CERCAM Uncharacterized protein in Gallus gallus [A0A3Q2U3E7]

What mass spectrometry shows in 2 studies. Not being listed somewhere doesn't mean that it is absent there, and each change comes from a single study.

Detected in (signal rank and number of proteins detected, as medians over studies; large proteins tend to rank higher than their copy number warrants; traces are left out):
chondrogenic micromass culture: #3700 of 5900 (1 study)

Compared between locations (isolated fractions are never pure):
migrasomes (collagen) vs cell body — Gallus gallus embryo cells — 3.2× higher (n=3)
migrasomes (trypsin) vs cell body — Gallus gallus embryo cells — 2.9× higher (n=2)